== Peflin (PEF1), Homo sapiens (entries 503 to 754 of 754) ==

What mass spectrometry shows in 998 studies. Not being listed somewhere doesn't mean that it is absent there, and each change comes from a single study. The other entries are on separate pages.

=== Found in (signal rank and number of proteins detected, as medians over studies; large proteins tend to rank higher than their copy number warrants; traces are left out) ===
• EA.hy926 cells [#3400 of 7900 (2 studies, 2600 to 4200)]
• OE19 cells [#2200 of 3200 (1 study)]
• ME-1 cells [#2900 of 5800 (1 study)]
• placental villi [#2200 of 3200 (1 study)]
• bone marrow mesenchymal stem cells [#2400 of 4000 (3 studies, 1100 to 4600)]
• RKO cells [#3200 of 6600 (4 studies, 1600 to 4000)]
• acute myeloid leukemia cells [#2500 of 4300 (1 study)]
• PSN1 cells [#3700 of 8900 (1 study)]
• LS1034 cells [#3500 of 7900 (1 study)]
• THP-1 macrophages [#2900 of 5500 (5 studies, 1900 to 3400)]
• U251 cells [#2900 of 5400 (1 study)]
• occipital cortex [#2400 of 3800 (1 study)]
• sperm [#2800 of 5000 (3 studies, 1100 to 4100)]
• Huh7 cells (Homo sapiens with MERS coronavirus) [#3300 of 6900 (1 study)]
• HCT116 cells [#3100 of 6100 (20 studies, middle half 2600 to 3800)]
• Burkitt lymphoma tumor [#2700 of 4900 (1 study)]
• KMS-34 cells [#2700 of 4700 (1 study)]
• ileum [#2400 of 3500 (1 study)]
• luminal progenitor cells [#3000 of 5800 (1 study)]
• prostate cancer cells [#3600 of 8400 (2 studies, 3000 to 4300)]
• trophectoderm-like cells [#3700 of 8600 (1 study)]
• OCI-AML2 cells [#2900 of 5200 (2 studies, 2200 to 3500)]
• AGS cells [#2900 of 5300 (3 studies, 2700 to 3100)]
• SiHa cells (Homo sapiens with Human papillomavirus type 16) [#2500 of 3900 (1 study)]
• bone marrow stromal stem cells [#2400 of 3700 (1 study)]
• tumor pericytes [#3000 of 5600 (1 study)]
• valve interstitial cells [#3500 of 7600 (1 study)]
• left ventricle [#2600 of 4300 (3 studies, 2100 to 3100)]
• HEK293T cells (Homo sapiens with Severe acute respiratory syndrome coronavirus 2) [#2900 of 5200 (1 study)]
• KM12SM cells [#3300 of 6700 (1 study)]
• Kasumi-1 cells [#3100 of 5900 (1 study)]
• endometrium [#2600 of 4000 (1 study)]
• HUVEC-CS cells [#3200 of 5900 (1 study)]
• ARPE-19 cells [#3300 of 6600 (2 studies, 1900 to 4700)]
• placenta barrier model [#3500 of 7000 (1 study)]
• NBL-S cells [#2600 of 3900 (1 study)]
• Hs 578T cells [#3100 of 5600 (2 studies, 2600 to 3600)]
• proximal tubular epithelial cells [#3300 of 6400 (1 study)]
• DAOY cells [#3200 of 5900 (2 studies, 1700 to 4700)]
• AsPC-1 cells [#2600 of 4000 (1 study)]
• 2-cell embryo [#3200 of 6100 (1 study)]
• NALM-6 cells [#3800 of 8100 (1 study)]
• mesenchymal stem cells [#3000 of 5100 (4 studies, 1400 to 4500)]
• neuroblastoma cells [#2600 of 3800 (1 study)]
• EOL-1 cells [#3200 of 5900 (1 study)]
• cancer-associated fibroblasts [#3500 of 6700 (2 studies, 3400 to 3500)]
• IGROV1 cells [#3100 of 5200 (1 study)]
• A673 cells [#3300 of 5900 (2 studies, 3000 to 3500)]
• vertebra bone marrow [#3100 of 5400 (1 study)]
• MIA PaCa-2 cells [#3200 of 5600 (6 studies, 1900 to 3800)]
• SK-MEL-239 cells [#2900 of 4700 (1 study)]
• gastric cancer cell lines [#3700 of 7500 (1 study)]
• pancreatic neuroendocrine neoplasm [#3600 of 7000 (1 study)]
• SK-BR-3 cells [#3300 of 5600 (1 study)]
• kidney tubules [#3100 of 5000 (1 study)]
• KM12C cells [#3600 of 6800 (1 study)]
• foreskin fibroblasts [#3200 of 5100 (2 studies, 1900 to 4500)]
• KG-1 cells [#3400 of 6000 (1 study)]
• PLB-985 cells [#3400 of 5900 (1 study)]
• HFF-1 cells (Homo sapiens with Human betaherpesvirus 5) [#3200 of 5100 (1 study)]
• NB4 cells [#3500 of 6000 (1 study)]
• Huh7 cells (Homo sapiens with SARS coronavirus) [#3600 of 6500 (1 study)]
• ES-2 cells [#3100 of 4800 (1 study)]
• left atrium [#3300 of 5300 (1 study)]
• stem cell-derived cerebral organoids [#3400 of 5600 (1 study)]
• OCI-AML5 cells [#3500 of 5900 (1 study)]
• TEX cells [#3700 of 6800 (1 study)]
• MRC-5 cells [#3500 of 5900 (1 study)]
• TIG-3 cells [#3700 of 6700 (1 study)]
• fibroblasts (Homo sapiens with human cytomegalovirus) [#3700 of 6600 (1 study)]
• osteoblasts [#3800 of 7100 (1 study)]
• HK-2 cells (Homo sapiens with Severe acute respiratory syndrome coronavirus 2) [#3000 of 4300 (1 study)]
• A1847 cells [#3100 of 4400 (1 study)]
• iPSC-derived neurons [#3800 of 6800 (4 studies, 2100 to 4500)]
• N/TERT keratinocytes [#3200 of 4700 (1 study)]
• lung microvascular endothelial cells [#3200 of 4600 (1 study)]
• MDA-MB-231-LM2 cells [#3500 of 5600 (1 study)]
• MRC-5 cells (Homo sapiens with Simian adenovirus Y25 with Severe acute respiratory syndrome coronavirus 2) [#3700 of 5900 (1 study)]
• A549 cells (Homo sapiens with Simian adenovirus Y25 with Severe acute respiratory syndrome coronavirus 2) [#3800 of 6400 (1 study)]
• iPSC-derived macrophages [#3500 of 5300 (3 studies, 2000 to 5300)]
• HFFF-TERT fibroblasts [#4000 of 6900 (2 studies, 3100 to 4900)]
• LM3 cells [#3500 of 5300 (1 study)]
• glioma stem cells [#4100 of 7000 (3 studies, 1800 to 5200)]
• SIG-M5 cells [#3800 of 5800 (1 study)]
• temporal cortex [#3600 of 5300 (1 study)]
• CD34+ hematopoietic stem/progenitor cells [#4100 of 7000 (1 study)]
• SK-N-BE(2) cells (Homo sapiens with Human alphaherpesvirus 3) [#3700 of 5600 (1 study)]
• HFFF-TERT fibroblasts (Homo sapiens with Vaccinia virus) [#4100 of 6900 (2 studies, 3400 to 4900)]
• TT cells [#4500 of 8100 (1 study)]
• SNU-C5 cells (Homo sapiens with Escherichia coli) [#4800 of 9100 (1 study)]
• SNU-C5 cells [#4500 of 8000 (1 study)]
• HFFF2 cells [#4100 of 6700 (1 study)]
• osteosarcoma cells [#4300 of 7100 (1 study)]
• GP2d cells [#4000 of 6200 (1 study)]
• OCI-AML3 cells [#4000 of 6000 (1 study)]
• Flp-In T-REx 293 cells [#4800 of 8300 (1 study)]
• embryonic stem cells [#4800 of 8100 (4 studies, 2100 to 6300)]
• HFFF2 cells (Homo sapiens with Human betaherpesvirus 5) [#4400 of 6800 (1 study)]
• NCI-H292 cells [#4200 of 6000 (1 study)]
• WM239A cells [#4600 of 7200 (1 study)]
• iPSC-derived neuronal cells [#4800 of 7600 (1 study)]
• kidney tubular epithelial cells [#5300 of 9200 (1 study)]
• LM2 cells [#4800 of 7400 (1 study)]
• OCI-Ly1 cells [#5000 of 7900 (1 study)]
• A549-hACE2 cells (Homo sapiens with Severe acute respiratory syndrome coronavirus 2) [#4600 of 6700 (1 study)]
• giant cell tumor of bone cells [#4700 of 7000 (1 study)]
• A549-hACE2 cells [#4600 of 6700 (1 study)]
• MD55A3 cells [#5100 of 7700 (1 study)]
• HFFF-TERT fibroblasts (Homo sapiens with Human betaherpesvirus 5) [#5100 of 7800 (1 study)]
• embryoid bodies [#5700 of 9500 (1 study)]
• SU.86.86 cells [#5200 of 7900 (1 study)]
• 1BR3-hTERT cells [#5000 of 7400 (1 study)]
• MCF7 and T47D cells [#5100 of 7400 (1 study)]
• KYSE-270 cells [#5600 of 8300 (1 study)]
• D283 Med cells [#6600 of 9600 (1 study)]

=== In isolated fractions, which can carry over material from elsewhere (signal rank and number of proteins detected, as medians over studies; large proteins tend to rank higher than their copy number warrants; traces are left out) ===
• MT-2 cells, extracellular vesicles (Homo sapiens with human T-lymphotropic virus 1) [#60 of 570 (1 study)]
• C91/PL cells, virions (Homo sapiens with Human T-lymphotropic virus 1) [#160 of 2100 (1 study)]
• cerebrospinal fluid, extracellular vesicles [#110 of 470 (1 study)]
• ARPE-19 cells, extracellular vesicles [#250 of 1700 (1 study)]
• amniotic fluid, extracellular vesicles [#400 of 3400 (3 studies, 310 to 430)]
• HUVEC, extracellular vesicles (Homo sapiens with Zika virus) [#180 of 660 (1 study)]
• IMR-90 cells, soluble fraction [#600 of 7100 (1 study)]
• white matter, extracellular vesicles [#460 of 3500 (1 study)]
• urine, extracellular vesicles [#360 of 1700 (5 studies, 180 to 700)]
• T128 cells, cell surface [#460 of 2800 (1 study)]
• MCF10A cells, extracellular vesicles [#280 of 1000 (1 study)]
• endothelial cells, extracellular vesicles [#300 of 1100 (1 study)]
• P493-6 cells, membranes [#480 of 2700 (1 study)]
• SK-N-AS cells, plasma membrane [#720 of 4400 (1 study)]
• ascites, extracellular vesicles [#630 of 2900 (1 study)]
• iPSC-derived astrocytes, extracellular vesicles [#750 of 3600 (1 study)]
• LAPC-4 cells, extracellular vesicles [#1000 of 5600 (1 study)]
• vascular smooth muscle cells, extracellular vesicles [#850 of 3900 (1 study)]
• HEK293F cells, cytosol [#760 of 2900 (1 study)]
• HEK293F cells, microsomes [#840 of 3500 (1 study)]
• neuroblastoma xenograft, plasma membrane [#960 of 4400 (1 study)]
• IMR-90 cells, insoluble fraction [#1300 of 7300 (1 study)]
• iPSC-derived astrocytes, extracellular vesicles (Homo sapiens with JC polyomavirus) [#950 of 3600 (1 study)]
• HEK293T cells, extracellular vesicles [#1100 of 4200 (1 study)]
• engineered vascular tissue, soluble extract [#1500 of 8100 (1 study)]
• Jurkat cells, extracellular vesicles [#1200 of 4600 (1 study)]
• MDA-MB-231 cells, cytosol [#1200 of 4200 (1 study)]
• cerebral cortex, microvessels [#1700 of 6100 (1 study)]
• HEK293F cells, cytoplasm [#1600 of 5700 (1 study)]
• HEK293 cells, mitochondria [#1800 of 7000 (2 studies, 1700 to 1900)]
• foreskin fibroblasts, cytoplasm [#1800 of 5900 (1 study)]

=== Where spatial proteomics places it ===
• cytosol [U2OS cells, Flp-In 293 cells, HEK293 cells, SGBS adipocytes, iNeurons, iPSC-CMs, A549 cells]

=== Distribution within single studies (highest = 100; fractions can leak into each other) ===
• UT-7 cells 100, SD-1 cells 95, HEL92.1.7 cells 88, PL-21 cells 88, down to ML-2 cells 24
• COR-L24 cells 100, TT cells 43, SU.86.86 cells 21, KYSE-270 cells 17
• CaOV3 cells 100, KURAMOCHI cells 98, JHOC-5 cells 92, OVSAHO cells 90, down to NIH:OVCAR-3 cells 30
• fractions of MDA-MB-231 cells: small extracellular vesicles 100, large extracellular vesicles 38, blebbisomes 30, motile vesicles 30

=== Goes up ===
• SARS-CoV-2 infection vs mock, in primary human brain astrocytes cultured from healthy cortical tissue: 1.4-fold (n=3)
• HIV-1 and SARS-CoV-2 co-infection vs mock, in primary human brain astrocytes cultured from healthy cortical tissue: 1.3-fold (n=3)
• embryoid body differentiation vs undifferentiated stem cells, in embryoid bodies differentiated from human HS980 embryonic stem cells vs human HS980 embryonic stem cells: 1.3-fold (n=3)
• orthochromatic stage vs polychromatophilic stage, in FACS-sorted erythroid cells from in vitro differentiation of human CD34+ hematopoietic stem and progenitor cells: 1.9-fold (n=4)
• heat shock vs control, in crude chromatin fraction of human HEK293 cells: 1.6-fold (n=3)
• heat shock followed by recovery vs control, in crude chromatin fraction of human HEK293 cells: 1.8-fold (n=3)
• Httex1 72Q vs Httex1 16Q, in urea-soluble insoluble fraction of human HEK293 cells transfected with huntingtin exon 1 constructs: 15-fold (n=3)
• hypoxia (1% O2, 1 week) vs normoxia (21% O2), in human HEK293 wild-type cells: 1.5-fold (n=3)
• MLN4924 vs DMSO in complete medium, in human HEK293T cells: 1.6-fold (n=4)
• MG132 vs DMSO in cysteine-free medium, in human HEK293T cells: 1.9-fold (n=4)
• MLN4924 vs DMSO in cysteine-free medium, in human HEK293T cells: 1.6-fold (n=4)
• MERS-CoV infection (24 h) vs mock, in human Huh7 hepatoma cells: 1.6-fold (n=3)
• Zika virus infection vs mock, in empty-vector control cells, in human Huh7.5 hepatoma cells transduced with lentivirus: 2.4-fold (n=4)
• dengue virus 2 infection vs mock, in empty-vector control cells, in human Huh7.5 hepatoma cells transduced with lentivirus: 2.2-fold (n=5)
• Inflachromene (5 days) vs untreated, in proliferative early-passage human IMR90 lung fibroblasts: 2.3-fold (n=3)
• induced hepatocytes vs iPSCs, both control, in induced hepatocytes differentiated from human iPSCs in culture vs human induced pluripotent stem cells: 1.7-fold (n=5)
• day 2 vs day 0 of neuronal differentiation, in H9 human embryonic stem cells differentiating into induced neurons by NGN2 induction: 1.3-fold (n=2)
• day 4 vs day 0 of neuronal differentiation, in H9 human embryonic stem cells differentiating into induced neurons by NGN2 induction: 1.4-fold (n=2)
• day 6 vs day 0 of neuronal differentiation, in H9 human embryonic stem cells differentiating into induced neurons by NGN2 induction: 1.7-fold (n=2)
• day 12 vs day 0 of neuronal differentiation, in H9 human embryonic stem cells differentiating into induced neurons by NGN2 induction: 1.3-fold (n=2)
• day 3 vs day 0 of doxycycline-induced NGN3 differentiation, in human NGN3-inducible iPSC-derived neurons (NGN3m line) differentiated in culture: 1.6-fold (n=3)
• ATP6V1E1 knockdown vs non-targeting control, in lysosomes isolated by Lyso-IP from human K562 CRISPRi cells (total lysosomal extract): 2.5-fold (n=3)
• lung adenocarcinoma vs matched adjacent normal lung, in surgically resected lung tissue from lung adenocarcinoma patients: 3.1-fold (n=22)
• formalin-fixed paraffin-embedded vs fresh frozen preservation, in WHO grade I meningioma tumour tissue from patients: 1.9-fold (n=8)
• RMC-7977 (168 h) vs DMSO, in human PANC-1 pancreatic cancer cells: 1.6-fold (n=3)
• HFrEF with right ventricular dysfunction vs non-failing donor hearts, in right ventricular myocardium of human hearts: 1.6-fold (n=10)
• abrocitinib 4 weeks vs before treatment, lesional skin, in skin tape strips from adults with moderate-to-severe atopic dermatitis, abrocitinib arm: 1.6-fold (n=11)
• early-onset Alzheimer's disease vs age-matched cognitively unimpaired younger controls, in post-mortem middle temporal lobe grey matter from human donors: 1.9-fold (n=11)
• MVA infection (12 h) vs mock-infected (12 h), in PMA-differentiated human THP-1 macrophages: 1.4-fold (n=2)
• MVA infection with cytosine arabinoside (12 h) vs mock-infected (12 h), in PMA-differentiated human THP-1 macrophages: 1.5-fold (n=2)
• PMA-differentiated M0 macrophages vs undifferentiated THP-1 monocytes, in PMA-differentiated human THP-1 macrophages vs human THP-1 cells: 1.8-fold (n=3)
• DON plus prostratin vs untreated, in human U1 promonocytic cells latently infected with HIV-1: 1.3-fold (n=3)
• temozolomide for 6 days vs untreated, in human U251 glioblastoma cells under continuous temozolomide treatment: 1.8-fold (n=5)
• H2O2 (20 min) vs untreated, in chromatin fraction of human U2OS cells: 3-fold (n=4)
• 100 mM ethanol for 48 h vs untreated, in human VL-17A cells (HepG2 derivative overexpressing alcohol dehydrogenase and CYP2E1): 1.5-fold (n=5)
• etoposide-resistant WERI-ETOR vs parental WERI-RB1, in human WERI-RB1 retinoblastoma cells: 1.5-fold (n=5)

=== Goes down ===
• 22Rv1 prostate cancer cells vs benign RWPE-1 cells, both in MEM, in human 22Rv1 prostate cancer cells vs human RWPE-1 benign prostate epithelial cells: 1.6-fold (n=3)
• EBV infection (2 days) vs uninfected, in primary B cells isolated from human peripheral blood and cultured: 1.3-fold (n=3)
• EBV infection (4 days) vs uninfected, in primary B cells isolated from human peripheral blood and cultured: 2-fold (n=3)
• EBV infection (7 days) vs uninfected, in primary B cells isolated from human peripheral blood and cultured: 2-fold (n=3)
• EBV infection (14 days) vs uninfected, in primary B cells isolated from human peripheral blood and cultured: 1.8-fold (n=3)
• EBV infection (28 days) vs uninfected, in primary B cells isolated from human peripheral blood and cultured: 1.7-fold (n=3)
• bone marrow (immature) reticulocytes vs circulating reticulocytes, in human bone marrow reticulocytes vs human circulating reticulocytes isolated from peripheral blood: 2.1-fold (n=4)
• 14 days of differentiation (PBS) vs undifferentiated, in human neural stem cells differentiated in culture for 14 days vs human neural stem cells in culture: 1.7-fold (n=3)
• cPDS vs untreated, in human HEK293T cells: 1.9-fold (n=5)
• narciclasine (24 h) vs DMSO, in human HMC3 microglial cells: 2.4-fold (n=3)
• miR-940 overexpression vs control pre-miR transfection, in human HT-1080 fibrosarcoma cells: 3-fold (n=4)
• day 7 vs day 0 of differentiation, in human imBMEP-A immortalized bone marrow erythroid progenitor cells: 3.2-fold (n=8)
• aneurysm tissue without thrombus vs control aorta, in infrarenal abdominal aorta tissue from human adults: 2.4-fold (n=5)
• JC polyomavirus infection (day 21) vs mock infection, in small extracellular vesicles from the supernatant of human iPSC-derived astrocytes: 1.7-fold (n=4)
• day 17 of differentiation vs day 0 iPSCs, in human Ff-I01 iPSCs differentiated into hepatocyte-like cells in 2D culture: 1.5-fold (n=2)
• erdafitinib-resistant vs parental, in human JMSU1 bladder cancer cells: 1.5-fold (n=3)
• PMA vs untreated, in SNORD91A-inactivated cells, in human K562 cells with SNORD91A gene inactivated: 1.7-fold (n=4)
• differentiation day 3 (72 h) vs proliferating myoblasts (day -1), in immortalized human KM155C25 skeletal muscle satellite cells: 1.3-fold (n=3)
• differentiation day 4 (96 h) vs proliferating myoblasts (day -1), in immortalized human KM155C25 skeletal muscle satellite cells: 1.5-fold (n=3)
• co-culture with neural progenitor cells vs spheroids alone, in human MCF-7 breast cancer cells FACS-sorted from 3D spheroids: 2.1-fold (n=4)
• signet ring carcinoma cells vs non-cancerous epithelial cells, in laser-microdissected cells from formalin-fixed prostate tissue of a patient with signet ring cell carcinoma: 1.5-fold (n=3)
• CPSF6 knockdown vs non-silencing control, both at 39 °C, in human U-2 OS osteosarcoma cells: 1.6-fold (n=4)

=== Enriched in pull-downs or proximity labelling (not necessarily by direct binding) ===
• APEX2-CFTR WT pull-down vs non-transfected cells, in streptavidin pull-downs of biotinylated proteins from human HEK293 cells: 18-fold (n=3)
• anti-CCT3 IP vs mock IgG IP, nuclear fraction, in pull-downs from the nuclear fraction of DSP-crosslinked human HEK293-F cells: quantified only in nucleus CCT3 (n=4)
• ubiquitin pull-down vs empty beads, in Strep-Tactin pull-downs from human HEK293T cell lysate: 5.5-fold (n=3)
• APEX2-SEC12 vs APEX2 alone, in parental cells, in human 293T cells expressing APEX2 alone or APEX2-tagged ER exit site components: 2.4-fold (n=4)
• APEX2-SEC13 vs APEX2 alone, in parental cells, in human 293T cells expressing APEX2 alone or APEX2-tagged ER exit site components: 2.3-fold (n=4)
• APEX2-SEC23B vs APEX2 alone, in parental cells, in human 293T cells expressing APEX2 alone or APEX2-tagged ER exit site components: 4.3-fold (n=4)
• APEX2-SEC31A vs APEX2 alone, in parental cells, in human 293T cells expressing APEX2 alone or APEX2-tagged ER exit site components: 5.6-fold (n=4); this study has 2 more such comparisons
• APEX2-HspB2 with equimolar HspB3 vs APEX2-NLS control, in streptavidin pull-downs of biotinylated proteins from human HEK293T cells: 2.5-fold (n=2)
• HA-NS1 (F103/M106, G184) pull-down vs untransfected control, in anti-HA pull-downs from human HEK293T cells: 30-fold (n=4)
• full-length HA-NS1 (PR8, S103/I106, G184) pull-down vs untransfected control, in anti-HA pull-downs from human HEK293T cells: 3.1-fold (n=4)
• wild-type TTP-APEX2 pull-down vs GFP-APEX2 control, in streptavidin pull-downs of APEX2-labelled proteins from doxycycline-induced human HEK293T cells expressing APEX2 fusion constructs: 2-fold (n=3)
• FLAG-USP19 pull-down vs FLAG-MXRA8 pull-down, in anti-FLAG pull-downs from human HEK293T cells: 4.5-fold (n=4)
• SunTag-tagged PFN1 G118V vs untagged PFN1 G118V, in streptavidin pull-downs from methanol-fixed human HEK293T cells expressing profilin 1 variants, labelled in trans with antibody-APEX2: quantified only in G118V SunTag (n=3)
• MCP-BEL1-VP16x2 pull-down vs unfused MCP pull-down, in anti-FLAG pull-downs from human HEK293T cells expressing dCas9 and a CXCR4-targeting gRNA: quantified only in BEL1-VP16x2 (n=4)
• MCP-VP16x2-BEL1 pull-down vs unfused MCP pull-down, in anti-FLAG pull-downs from human HEK293T cells expressing dCas9 and a CXCR4-targeting gRNA: quantified only in VP16x2-BEL1 (n=4)
• MCP-VIRF2-ICP4-11-MLLx3 pull-down vs unfused MCP pull-down, in anti-FLAG pull-downs from human HEK293T cells expressing dCas9 and a CXCR4-targeting gRNA: quantified only in VIRF2-ICP4-MLLx3 (n=4)
• probe BG137 pull-down vs control beads, in streptavidin bead pull-downs from lysate of human INA-6 myeloma cells: quantified only in probe BG137 (n=3)
• NEK5-BioID pull-down vs empty-vector BioID, in streptavidin pull-downs of biotinylated proteins from human MCF-10A breast epithelial cells stably expressing BioID fusions: quantified only in NEK5-BioID (n=3)
• anti-ER pull-down vs rabbit IgG, both DMSO-treated, in RIME pull-downs from human MCF7 cells: quantified only in ER DMSO (n=4)
• Flag-UBL3 pull-down vs Flag empty vector, in anti-FLAG pull-downs from human MDA-MB-231 cells: quantified only in Flag-UBL3 (n=3)
• DDR1 pY484 phosphopeptide pull-down vs blocked beads, in pull-downs from a mixed lysate of human Jurkat, MCF-7, MV4-11 and SK-N-BE2 cells: 3.3-fold (n=14, technical repeats)
• 673A-MA probe pull-down vs DMSO no-probe control, in streptavidin pull-downs from human cells with doxycycline-induced NRAS Q61R expression after 14 days of senescence induction: 5.9-fold (n=4)
• G3BP1-APEX vs NES-APEX pull-down, both with QUMA-1 and arsenate stress, in streptavidin pull-downs of APEX-biotinylated proteins from tetracycline-induced human U2OS cells under sodium arsenate stress: 3.3-fold (n=4)
• GFP-VPS4a pull-down vs GFP control pull-down, in anti-GFP pull-downs from human U2OS cells: 3.2-fold (n=3)

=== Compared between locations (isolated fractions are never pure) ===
• density fraction 7 (mitochondria-enriched EVs) vs fraction 4 (endo-lysosomal-enriched EVs), in extracellular vesicles isolated by density gradient from postmortem brain tissue of individuals with Alzheimer's disease: 2-fold higher (n=8)
• P2 subpopulation vs unfractionated bulk sEVs, in Homo sapiens cardiac progenitor cells extracellular vesicles: 3.5-fold higher (n=4)
• P1 vs P2 subpopulation, in small extracellular vesicles from human cardiac progenitor cell cultures, SEC-separated: 3.3-fold lower (n=4)
• P3 vs P2 subpopulation, in small extracellular vesicles from human cardiac progenitor cell cultures, SEC-separated: 2.1-fold lower (n=4)
• nucleus vs cytosol, resting cells, in Homo sapiens CD4+ T cells: 2.6-fold lower (n=3)
• membrane/organelle fraction vs cytosol, resting cells, in Homo sapiens CD4+ T cells: 2.2-fold lower (n=3)
• isolated cerebral vessels vs bulk cortical tissue, in cortical brain tissue of healthy adult humans: 2.6-fold lower (n=4)
• embryonic stem cells vs foreskin fibroblasts, in Homo sapiens: 2.4-fold lower (n=3)
• fibroblastic foci vs IPF alveoli, in laser-capture microdissected formalin-fixed lung tissue from humans: 6.2-fold lower (n=12)
• nuclear vs cytoplasmic fraction, mock-infected, in Homo sapiens foreskin fibroblasts: 2.5-fold lower (n=3)
• hiPS cells vs HEK293 cells, both carrying inducible KRAB-dCas9, in Homo sapiens: 3.2-fold lower (n=3)
• 100,000 g pellet vs 10,000 g pellet, in extracellular vesicles from conditioned medium of human Jurkat cells: 3.7-fold higher (n=3)
• KURAMOCHI vs NIHOVCAR3 cells, in Homo sapiens: 3.1-fold higher (n=6)
• MoVes vs small EVs, in extracellular vesicles from human MDA-MB-231 breast cancer cells: 3.1-fold lower (n=3)
• monocytes vs CD8+ T cells, in Homo sapiens: 3.3-fold lower (n=4)
• nucleus vs whole cell input, in human neural stem cells: 2-fold lower (n=4)
• nucleus vs cytosol, in human neural stem cells: 2.4-fold lower (n=4)
• extracellular vesicles vs whole cell lysate, in Homo sapiens trophectoderm stem cells: 7.1-fold higher (n=6)
• white matter vs cortex in control brain, in laser-microdissected formalin-fixed post-mortem human brain tissue: 2-fold higher (n=3)